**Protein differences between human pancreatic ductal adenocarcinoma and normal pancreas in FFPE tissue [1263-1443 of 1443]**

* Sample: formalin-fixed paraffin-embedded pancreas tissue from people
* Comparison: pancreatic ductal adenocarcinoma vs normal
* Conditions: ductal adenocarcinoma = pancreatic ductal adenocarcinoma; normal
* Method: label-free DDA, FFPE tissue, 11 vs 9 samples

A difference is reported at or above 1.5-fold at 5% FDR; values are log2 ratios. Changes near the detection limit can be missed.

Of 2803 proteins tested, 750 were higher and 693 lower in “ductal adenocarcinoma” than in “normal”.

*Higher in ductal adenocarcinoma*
* AP2B1 AP-2 complex subunit beta [P63010]	+0.8
* GCA Grancalcin [P28676]	+0.8
* BLVRA Biliverdin reductase A [P53004]	+0.8
* RCC1 Regulator of chromosome condensation [P18754]	+0.8
* LMNA Prelamin-A/C [P02545]	+0.8
* CYB5R3 NADH-cytochrome b5 reductase 3 [P00387]	+0.8
* KNS2 Kinesin light chain 1 [Q7RTQ9]	+0.8
* MYO6 Unconventional myosin-VI [Q9UM54]	+0.8
* UFD1 Ubiquitin recognition factor in ER-associated degradation protein 1 [Q92890]	+0.8
* PRPH Peripherin [P41219]	+0.8
* DDX46 Probable ATP-dependent RNA helicase DDX46 [Q7L014]	+0.8
* CAD Multifunctional protein CAD [P27708]	+0.7
* SRRT Serrate RNA effector molecule homolog [Q9BXP5]	+0.7
* DYNLT1 Dynein light chain Tctex-type 1 [P63172]	+0.7
* TMOD3 Tropomodulin-3 [Q9NYL9]	+0.7
* PPME1 Protein phosphatase methylesterase 1 [Q9Y570]	+0.7
* ELAVL1 ELAV-like protein 1 [Q15717]	+0.7
* NUP93 Nuclear pore complex protein Nup93 [Q8N1F7]	+0.7
* G3BP1 Ras GTPase-activating protein-binding protein 1 [Q13283]	+0.7
* SNAP23 Synaptosomal-associated protein 23 [O00161]	+0.7
* GLB1 Beta-galactosidase [P16278]	+0.7
* C1S Complement C1s subcomponent [P09871]	+0.7
* B4DVJ0 Glucose-6-phosphate isomerase	+0.7
* DDI2 Protein DDI1 homolog 2 [Q5TDH0]	+0.7
* GRK2 Beta-adrenergic receptor kinase 1 [P25098]	+0.7
* ARL8B ADP-ribosylation factor-like protein 8B [Q9NVJ2]	+0.7
* EEA1 Early endosome antigen 1 [Q15075]	+0.7
* HSP90AA1 Heat shock protein HSP 90-alpha [P07900]	+0.7
* RAVER1 Ribonucleoprotein PTB-binding 1 [Q8IY67]	+0.7
* GLRX3 Glutaredoxin-3 [O76003]	+0.7
* ARL8A ADP-ribosylation factor-like protein 8A [Q96BM9]	+0.7
* PUF60 Poly(U)-binding-splicing factor PUF60 [Q9UHX1]	+0.7
* RBM39 RNA-binding protein 39 [Q14498]	+0.7
* MFGE8 Lactadherin [Q08431]	+0.7
* SNX18 Sorting nexin-18 [Q96RF0]	+0.7
* AP2S1 AP-2 complex subunit sigma [P53680]	+0.7
* PAIP1 Polyadenylate-binding protein-interacting protein 1 [Q9H074]	+0.7
* YWHAB 14-3-3 protein beta/alpha [P31946]	+0.7
* ACOT9 Acyl-coenzyme A thioesterase 9, mitochondrial [Q9Y305]	+0.7
* SNRPD1 Small nuclear ribonucleoprotein Sm D1 [P62314]	+0.7
* PPP4R1 Serine/threonine-protein phosphatase 4 regulatory subunit 1 [Q8TF05]	+0.7
* ACOX1 Peroxisomal acyl-coenzyme A oxidase 1 [Q15067]	+0.7
* ANXA11 Annexin A11 [P50995]	+0.7
* HSP90AB1 Heat shock protein HSP 90-beta [P08238]	+0.7
* PTGES3 Prostaglandin E synthase 3 [Q15185]	+0.7
* DNAJA2 DnaJ homolog subfamily A member 2 [O60884]	+0.7
* TNPO2 Transportin-2 [O14787]	+0.7
* RAC1/RAC3 Ras-related C3 botulinum toxin substrate 1 [P63000]	+0.7
* SNRNP40 U5 small nuclear ribonucleoprotein 40 kDa protein [Q96DI7]	+0.7
* SEPTIN8 Septin-8 [Q92599]	+0.7
* PLD3 5'-3' exonuclease PLD3 [Q8IV08]	+0.7
* DPY30 Protein dpy-30 homolog [Q9C005]	+0.7
* CAMK2D Calcium/calmodulin-dependent protein kinase type II subunit delta [Q13557]	+0.7
* ANP32E Acidic leucine-rich nuclear phosphoprotein 32 family member E [Q9BTT0]	+0.7
* SRC Proto-oncogene tyrosine-protein kinase Src [P12931]	+0.7
* VAMP3 Vesicle-associated membrane protein 3 [Q15836]	+0.7
* RUVBL1 RuvB-like 1 [Q9Y265]	+0.7
* CLTB Clathrin light chain B [P09497]	+0.7
* DDAH2 Putative hydrolase DDAH2 [O95865]	+0.7
* PPP1CA Serine/threonine-protein phosphatase PP1-alpha catalytic subunit [P62136]	+0.7
* TUBG1/TUBG2 Tubulin gamma-1 chain [P23258]	+0.7
* TOMM40 Mitochondrial import receptor subunit TOM40 homolog [O96008]	+0.7
* CLU Clusterin [P10909]	+0.7
* CD9 CD9 antigen [P21926]	+0.6
* AIDA Axin interactor, dorsalization-associated protein [Q96BJ3]	+0.6
* CAPZA2 F-actin-capping protein subunit alpha-2 [P47755]	+0.6
* DNAJB6 DnaJ homolog subfamily B member 6 [O75190]	+0.6
* SCD5 Stearoyl-CoA desaturase 5 [Q86SK9]	+0.6
* LAMP1 Lysosome-associated membrane glycoprotein 1 [P11279]	+0.6
* MYO1D Unconventional myosin-Id [O94832]	+0.6
* SH3BGRL Adapter SH3BGRL [O75368]	+0.6
* AP2M1 AP-2 complex subunit mu [Q96CW1]	+0.6
* MAGOHB Protein mago nashi homolog 2 [Q96A72]	+0.6
* GNA11 Guanine nucleotide-binding protein subunit alpha-11 [P29992]	+0.6
* RAP1B/RAP1BL Ras-related protein Rap-1b [P61224]	+0.6
* PSPC1 Paraspeckle component 1 [Q8WXF1]	+0.6
* WASHC5 WASH complex subunit 5 [Q12768]	+0.6
* RANGAP1 Ran GTPase-activating protein 1 [P46060]	+0.6
* ROCK1 Rho-associated protein kinase 1 [Q13464]	+0.6
* RAB10 Ras-related protein Rab-10 [P61026]	+0.6
* DNAJA1 DnaJ homolog subfamily A member 1 [P31689]	+0.6
* MAVS Mitochondrial antiviral-signaling protein [Q7Z434]	+0.6
* HNRNPUL2 Heterogeneous nuclear ribonucleoprotein U-like protein 2 [Q1KMD3]	+0.6
* GDI1 Rab GDP dissociation inhibitor alpha [P31150]	+0.6
* DUSP3 Dual specificity protein phosphatase 3 [P51452]	+0.6
* F11R Junctional adhesion molecule A [Q9Y624]	+0.6
* CIB1 Calcium and integrin-binding protein 1 [Q99828]	+0.6
* RPRD1B Regulation of nuclear pre-mRNA domain-containing protein 1B [Q9NQG5]	+0.6
* NAP1L1 Nucleosome assembly protein 1-like 1 [P55209]	+0.6
* TES Testin [Q9UGI8]	+0.6
* TRIM28 Transcription intermediary factor 1-beta [Q13263]	+0.6
* SNRPF Small nuclear ribonucleoprotein F [P62306]	+0.6
* POLR2H DNA-directed RNA polymerases I, II, and III subunit RPABC3 [P52434]	+0.6
* AKT1 RAC-alpha serine/threonine-protein kinase [P31749]	+0.6
* HYDIN Hydrocephalus-inducing protein homolog [Q4G0P3]	+0.6
* SMC1A Structural maintenance of chromosomes protein 1A [Q14683]	+0.6
* KPNA6/KPNA5 Importin subunit alpha-7 [O60684]	+0.6
* TXLNA Alpha-taxilin [P40222]	+0.6
* CAPRIN1 Caprin-1 [Q14444]	+0.6
* SART3 Spliceosome associated factor 3, U4/U6 recycling protein [Q15020]	+0.6
* COPG2 Coatomer subunit gamma-2 [Q9UBF2]	+0.6
* SCP2 Sterol carrier protein 2 [P22307]	+0.6
* SNRPD3 Small nuclear ribonucleoprotein Sm D3 [P62318]	+0.6
* CTSA Lysosomal protective protein [P10619]	+0.6
* CZIB CXXC motif containing zinc binding protein [Q9NWV4]	+0.6
* XPO1 Exportin-1 [O14980]	+0.6
* SNX9 Sorting nexin-9 [Q9Y5X1]	+0.6
* OLFML3 Olfactomedin-like protein 3 [Q9NRN5]	+0.6
* GNPDA1 Glucosamine-6-phosphate deaminase 1 [P46926]	+0.6
* HSPE1 10 kDa heat shock protein, mitochondrial [P61604]	+0.6
* RHEB GTP-binding protein Rheb [Q15382]	+0.6
* RHOA Transforming protein RhoA [P61586]	+0.6

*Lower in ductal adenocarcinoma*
* TMEM263 Transmembrane protein 263 [Q8WUH6]	-0.7
* ATP5PB ATP synthase peripheral stalk subunit b, mitochondrial [P24539]	-0.7
* GCN1 Stalled ribosome sensor GCN1 [Q92616]	-0.7
* ISOC2 Isochorismatase domain-containing protein 2 [Q96AB3]	-0.7
* DHRS7B Dehydrogenase/reductase SDR family member 7B [Q6IAN0]	-0.7
* PLP2 Proteolipid protein 2 [Q04941]	-0.7
* GRHPR Glyoxylate reductase/hydroxypyruvate reductase [Q9UBQ7]	-0.7
* PNPO Pyridoxine-5'-phosphate oxidase [Q9NVS9]	-0.7
* PSMB7 Proteasome subunit beta type-7 [Q99436]	-0.7
* ABCF3 ATP-binding cassette sub-family F member 3 [Q9NUQ8]	-0.7
* CRYL1 Lambda-crystallin homolog [Q9Y2S2]	-0.7
* ATP5F1D ATP synthase F(1) complex subunit delta, mitochondrial [P30049]	-0.7
* LAMA5 Laminin subunit alpha-5 [O15230]	-0.7
* MMAB Corrinoid adenosyltransferase MMAB [Q96EY8]	-0.7
* LONP1 Lon protease homolog, mitochondrial [P36776]	-0.7
* EIF3J Eukaryotic translation initiation factor 3 subunit J [O75822]	-0.7
* NUDT4B/NUDT4 Diphosphoinositol polyphosphate phosphohydrolase NUDT4B [A0A024RBG1]	-0.7
* RTN3 Reticulon-3 [O95197]	-0.7
* MLYCD Malonyl-CoA decarboxylase, mitochondrial [O95822]	-0.7
* MYO1B Unconventional myosin-Ib [O43795]	-0.7
* TMEM167A Protein kish-A [Q8TBQ9]	-0.7
* EMC1 ER membrane protein complex subunit 1 [Q8N766]	-0.7
* CLPTM1L Lipid scramblase CLPTM1L [Q96KA5]	-0.7
* ASMTL Probable bifunctional dTTP/UTP pyrophosphatase/methyltransferase protein [O95671]	-0.7
* UQCRFS1/UQCRFS1P1 Cytochrome b-c1 complex subunit Rieske, mitochondrial [P47985]	-0.7
* FAM98A Protein FAM98A [Q8NCA5]	-0.7
* RBMXL1 RNA binding motif protein, X-linked-like-1 [Q96E39]	-0.7
* EIF3A Eukaryotic translation initiation factor 3 subunit A [Q14152]	-0.7
* COX5B Cytochrome c oxidase subunit 5B, mitochondrial [P10606]	-0.7
* LANCL1 Glutathione S-transferase LANCL1 [O43813]	-0.7
* ATG3 Ubiquitin-like-conjugating enzyme ATG3 [Q9NT62]	-0.7
* RDH11 Retinol dehydrogenase 11 [Q8TC12]	-0.7
* DCXR L-xylulose reductase [Q7Z4W1]	-0.7
* NAXE NAD(P)H-hydrate epimerase [Q8NCW5]	-0.6
* EIF3I Eukaryotic translation initiation factor 3 subunit I [Q13347]	-0.6
* NDUFB6 NADH dehydrogenase [ubiquinone] 1 beta subcomplex subunit 6 [O95139]	-0.6
* OLA1 Obg-like ATPase 1 [Q9NTK5]	-0.6
* CHCHD6 MICOS complex subunit MIC25 [Q9BRQ6]	-0.6
* EIF2S1 Eukaryotic translation initiation factor 2 subunit 1 [P05198]	-0.6
* UQCR10 Cytochrome b-c1 complex subunit 9 [Q9UDW1]	-0.6
* ECHS1 Enoyl-CoA hydratase, mitochondrial [P30084]	-0.6
* NDUFA10 NADH dehydrogenase [ubiquinone] 1 alpha subcomplex subunit 10, mitochondrial [O95299]	-0.6
* MECP2 Methyl-CpG-binding protein 2 [P51608]	-0.6
* ERLIN2 Erlin-2 [O94905]	-0.6
* COPS3 COP9 signalosome complex subunit 3 [Q9UNS2]	-0.6
* NDUFB8 NADH dehydrogenase [ubiquinone] 1 beta subcomplex subunit 8, mitochondrial [O95169]	-0.6
* ABCF1 ATP-binding cassette sub-family F member 1 [Q8NE71]	-0.6
* ATP1B1 Sodium/potassium-transporting ATPase subunit beta-1 [P05026]	-0.6
* SERBP1 SERPINE1 mRNA-binding protein 1 [Q8NC51]	-0.6
* BLMH Bleomycin hydrolase [Q13867]	-0.6
* UCHL5 Ubiquitin carboxyl-terminal hydrolase isozyme L5 [Q9Y5K5]	-0.6
* EIF2B1 Translation initiation factor eIF2B subunit alpha [Q14232]	-0.6
* EIF3C/EIF3CL Eukaryotic translation initiation factor 3 subunit C [Q99613]	-0.6
* EIF3G Eukaryotic translation initiation factor 3 subunit G [O75821]	-0.6
* GALK2 N-acetylgalactosamine kinase [Q01415]	-0.6
* IGBP1 Immunoglobulin-binding protein 1 [P78318]	-0.6
* ND1 NADH-ubiquinone oxidoreductase chain 1 [A0A0N6W1Y9]	-0.6
* C1QBP Complement component 1 Q subcomponent-binding protein, mitochondrial [Q07021]	-0.6
* SEC11A Signal peptidase complex catalytic subunit SEC11A [P67812]	-0.6
* MESD LRP chaperone MESD [Q14696]	-0.6
* HARS1 Histidine--tRNA ligase, cytoplasmic [P12081]	-0.6
* ATP5MF ATP synthase F(0) complex subunit f, mitochondrial [P56134]	-0.6
* NDUFA6 NADH dehydrogenase [ubiquinone] 1 alpha subcomplex subunit 6 [P56556]	-0.6
* EIF1 Eukaryotic translation initiation factor 1 [P41567]	-0.6
* EIF3B Eukaryotic translation initiation factor 3 subunit B [P55884]	-0.6
* BDH1 D-beta-hydroxybutyrate dehydrogenase, mitochondrial [Q02338]	-0.6
* CYC1 Cytochrome c1, heme protein, mitochondrial [P08574]	-0.6
* COPE Coatomer subunit epsilon [O14579]	-0.6
* HIBADH 3-hydroxyisobutyrate dehydrogenase, mitochondrial [P31937]	-0.6